Schizosaccharomyces pombe arc1, Actin-related protein 2/3 complex subunit 1 [P78774]

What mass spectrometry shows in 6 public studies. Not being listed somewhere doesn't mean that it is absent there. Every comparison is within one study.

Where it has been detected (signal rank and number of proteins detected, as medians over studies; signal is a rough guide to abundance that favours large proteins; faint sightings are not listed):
- cultured cells	#690 of 1800 (4 studies, 460 to 1200)

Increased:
- phosphate-free medium for 8 h vs before starvation — Schizosaccharomyces pombe whole-cell lysates — 1.5×
- phosphate-free medium for 12 h vs before starvation — Schizosaccharomyces pombe whole-cell lysates — 1.6×
- phosphate-free medium for 24 h vs before starvation — Schizosaccharomyces pombe whole-cell lysates — 1.8×
- phosphate starvation for 12 h vs phosphate-replete medium — culture medium of Schizosaccharomyces pombe cells grown in defined synthetic medium for 12 h — 3.3× (n=3)